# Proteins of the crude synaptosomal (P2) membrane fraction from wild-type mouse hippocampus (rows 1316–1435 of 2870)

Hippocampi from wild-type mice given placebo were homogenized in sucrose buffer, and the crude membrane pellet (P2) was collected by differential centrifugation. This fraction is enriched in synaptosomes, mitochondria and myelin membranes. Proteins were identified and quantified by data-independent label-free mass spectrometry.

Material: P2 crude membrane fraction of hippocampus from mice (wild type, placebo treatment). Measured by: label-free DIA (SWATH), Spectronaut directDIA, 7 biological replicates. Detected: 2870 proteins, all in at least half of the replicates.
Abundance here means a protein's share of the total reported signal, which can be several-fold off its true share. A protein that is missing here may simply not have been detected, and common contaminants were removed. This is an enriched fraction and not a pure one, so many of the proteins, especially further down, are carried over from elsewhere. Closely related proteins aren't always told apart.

Scg2: 80 ppm, annotated in: secreted; Gng2: 80 ppm, annotated in: cell membrane; Taldo1: 80 ppm, annotated in: nucleus and cytoplasm; Lamtor1: 79 ppm, annotated in: lysosome and late endosome membrane; Csnk2a2: 79 ppm, annotated in: nucleus and cytoplasm; Nck2: 79 ppm, annotated in: cytoplasm and endoplasmic reticulum; Gprc5b: 79 ppm, annotated in: cell membrane and cytoplasmic vesicle membrane; Acsf2: 79 ppm, annotated in: mitochondrion; Dst: 79 ppm, annotated in: cytoplasm and cytoskeleton; Lars2: 79 ppm, annotated in: mitochondrion; Tmem63b: 79 ppm, annotated in: cell membrane and endoplasmic reticulum; Nlgn2: 79 ppm, annotated in: cell membrane and postsynaptic cell membrane; Mtpn: 79 ppm, annotated in: cytoplasm and nucleus; Golgb1: 79 ppm; Fyn: 79 ppm, annotated in: cytoplasm and nucleus.
Syncrip: 79 ppm, annotated in: nucleus and nucleoplasm; Timm9: 79 ppm, annotated in: mitochondrion; Phactr1: 79 ppm, annotated in: cytoplasm and synapse; Pam: 79 ppm, annotated in: cytoplasmic vesicle and secretory vesicle membrane; Crtac1: 79 ppm, annotated in: secreted and extracellular space; Tmem35a: 78 ppm, annotated in: peroxisome and cytoplasmic vesicle; Slc4a10: 78 ppm, annotated in: basolateral cell membrane and apical cell membrane; Fn3krp: 78 ppm; Stx6: 78 ppm, annotated in: Golgi and recycling endosome membrane; Vat1l: 78 ppm; Ddx1: 78 ppm, annotated in: nucleus and cytoplasm; Rpl18a: 78 ppm, annotated in: cytoplasm; Nars1: 78 ppm, annotated in: cytoplasm; Kit: 78 ppm, annotated in: cell membrane and cytoplasm; Cacybp: 78 ppm, annotated in: nucleus and cytoplasm.
Fam177a1: 78 ppm; Psmc2: 78 ppm, annotated in: cytoplasm; Trim32: 78 ppm, annotated in: cytoplasm; Nfs1: 77 ppm, annotated in: mitochondrion; Pdap1: 77 ppm; Slitrk5: 77 ppm, annotated in: membrane; Bsn: 77 ppm, annotated in: cytoplasm and presynaptic active zone; Pmm1: 77 ppm, annotated in: cytoplasm; Cat: 77 ppm, annotated in: peroxisome; Pcsk1n: 77 ppm, annotated in: secreted and Golgi; Ubqln2: 77 ppm, annotated in: cytoplasm and nucleus; Trap1: 77 ppm, annotated in: mitochondrion; Mtmr2: 77 ppm, annotated in: cytoplasm and early endosome membrane; Inpp4a: 77 ppm, annotated in: early endosome membrane and recycling endosome membrane; Hagh: 77 ppm, annotated in: mitochondrion and cytoplasm.
Abhd6: 77 ppm, annotated in: late endosome membrane and lysosome; Snph: 77 ppm, annotated in: membrane and synapse; Aldh18a1: 77 ppm, annotated in: mitochondrion; Sar1a: 77 ppm, annotated in: endoplasmic reticulum and Golgi; Cpox: 76 ppm, annotated in: mitochondrion; Adgrb3: 76 ppm, annotated in: cell membrane; Atp5pf: 76 ppm, annotated in: mitochondrion; Brinp1: 76 ppm, annotated in: cytoplasm; Aldh3a2: 76 ppm, annotated in: membrane and microsome membrane; Tppp3: 76 ppm, annotated in: cytoplasm and cytoskeleton; Sdhc: 76 ppm, annotated in: mitochondrion; Asph: 76 ppm, annotated in: endoplasmic reticulum and sarcoplasmic reticulum membrane; Mtnd5: 76 ppm, annotated in: mitochondrion; Ppp2r5d: 76 ppm; Adss2: 76 ppm, annotated in: cytoplasm and mitochondrion.
Mapre1: 76 ppm, annotated in: cytoplasm and cytoskeleton; Wdr47: 76 ppm, annotated in: cytoplasm and cytoskeleton; Msn: 76 ppm, annotated in: cell membrane and cytoplasm; Prrt3: 76 ppm, annotated in: membrane; Cystm1: 76 ppm, annotated in: membrane; Rpl3: 76 ppm, annotated in: nucleus and nucleolus; Rpl21: 76 ppm, annotated in: cytoplasm and cytosol; Ddx5: 76 ppm, annotated in: nucleus and nucleolus; Tsg101: 76 ppm, annotated in: cytoplasm and early endosome membrane; Rps12: 76 ppm, annotated in: nucleus and nucleolus; Plaa: 75 ppm, annotated in: nucleus and cytoplasm; Sord: 75 ppm, detected in 6 of 7, annotated in: mitochondrion and cell projection; Atp5mk: 75 ppm, annotated in: mitochondrion; Mthfd1: 75 ppm, annotated in: cytoplasm; Rps14: 75 ppm, annotated in: cytoplasm and nucleus.
Rab9a: 75 ppm, annotated in: cell membrane and endoplasmic reticulum; Fkbp8: 75 ppm, annotated in: mitochondrion; Grpel1: 75 ppm, annotated in: mitochondrion; Fah: 75 ppm; Fn3k: 75 ppm; Kalrn: 75 ppm, annotated in: cytoplasm and cytoskeleton; Pip4k2b: 75 ppm, annotated in: endoplasmic reticulum and cell membrane; Gmps: 75 ppm, annotated in: cytoplasm and cytosol; Sugt1: 75 ppm, annotated in: cytoplasm and nucleus; Nap1l4: 75 ppm, annotated in: nucleus and cytoplasm; Wfs1: 75 ppm, annotated in: endoplasmic reticulum and cytoplasmic vesicle; Mccc2: 74 ppm, annotated in: mitochondrion; Dag1: 74 ppm, annotated in: secreted and extracellular space; Plpbp: 74 ppm; Dnajb11: 74 ppm, annotated in: endoplasmic reticulum.
Anxa3: 74 ppm; Gsk3a: 74 ppm; Iscu: 74 ppm, annotated in: mitochondrion; Tbc1d10b: 74 ppm, annotated in: cytoplasm; Cops5: 74 ppm, annotated in: cytoplasm and cytosol; Fundc2: 74 ppm, annotated in: mitochondrion and nucleus; Rpl5: 74 ppm, annotated in: cytoplasm and nucleus; Lta4h: 74 ppm, annotated in: cytoplasm; Msrb2: 74 ppm, annotated in: mitochondrion; Cntn2: 73 ppm, annotated in: cell membrane; Atic: 73 ppm, annotated in: cytoplasm and cytosol; Vti1b: 73 ppm, annotated in: early endosome membrane and late endosome membrane; Slc6a9: 73 ppm, annotated in: cell membrane; Cacnb1: 73 ppm, annotated in: cell membrane and sarcolemma; Eif3b: 73 ppm, annotated in: cytoplasm and stress granule.
Gucy1b1: 73 ppm, annotated in: cytoplasm; Ndrg1: 73 ppm, annotated in: cytoplasm and cytosol; Sort1: 73 ppm, annotated in: Golgi and endosome membrane; Fbxo2: 73 ppm, annotated in: cytoplasm and microsome membrane; Jup: 73 ppm, annotated in: cell junction and adherens junction; Txnrd2: 73 ppm, annotated in: mitochondrion; Synj2bp: 73 ppm, annotated in: mitochondrion and cytoplasm; Mink1: 73 ppm, annotated in: cytoplasm and postsynaptic density; Ablim2: 72 ppm, annotated in: cytoplasm; Gltp: 72 ppm, annotated in: cytoplasm; Ap1m1: 72 ppm, annotated in: Golgi and cytoplasmic vesicle; Lrrc8d: 72 ppm, annotated in: cell membrane and endoplasmic reticulum; Hnrnpm: 72 ppm, annotated in: nucleus; Cpne8/Cpne9: 72 ppm; Uqcrh: 72 ppm, detected in 6 of 7, annotated in: mitochondrion.